# Drosophila melanogaster CG5045, ATP-dependent Clp protease proteolytic subunit [A0AN47]

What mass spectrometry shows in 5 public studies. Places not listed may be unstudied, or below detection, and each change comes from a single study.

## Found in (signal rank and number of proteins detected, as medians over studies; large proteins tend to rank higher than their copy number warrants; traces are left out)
* S2R+ cells [no. 1400 of 4200 (1 study)]
* whole body [no. 1200 of 3100 (1 study)]
* head [no. 1800 of 5300 (1 study)]
* midgut [no. 1500 of 2400 (1 study)]

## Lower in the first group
* indirect flight muscles of adult Drosophila melanogaster | salm knockdown vs wild type | 1.6× (n=2)

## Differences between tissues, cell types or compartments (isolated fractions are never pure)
* Drosophila melanogaster | jump muscle vs flight muscle | 2.1× lower (n=2)